== Equus caballus MYL7 myosin, light chain 7, regulatory [ENSECAP00000016506] ==

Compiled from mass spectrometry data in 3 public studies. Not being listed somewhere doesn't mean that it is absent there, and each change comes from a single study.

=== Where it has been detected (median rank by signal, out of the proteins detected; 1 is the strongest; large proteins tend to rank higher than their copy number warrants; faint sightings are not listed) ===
* left atrium | #74 of 3100 (3 studies, 15 to 98)
* right atrium | #88 of 3900 (2 studies, 74 to 100)
* right ventricle | #140 of 4600 (1 study)
* left ventricle | #420 of 4500 (1 study)